Title: cDNA FLJ14389 fis, clone HEMBA1002876 (Q96KB3), Homo sapiens

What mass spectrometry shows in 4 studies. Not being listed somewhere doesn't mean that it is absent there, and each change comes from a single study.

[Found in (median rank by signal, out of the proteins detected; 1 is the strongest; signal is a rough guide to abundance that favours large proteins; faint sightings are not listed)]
* coronary artery smooth muscle cells | rank 1600 of 4000 (1 study)
* AML cells | rank 3100 of 5700 (1 study)
* blood platelets | rank 2800 of 4100 (1 study)
* gingival fibroblasts (Homo sapiens with Human alphaherpesvirus 1) | rank 3400 of 5200 (1 study)

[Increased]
* HSV-1 infection 72 h vs 0 h [human gingival fibroblasts cultured in vitro]: 1.6x (n=3)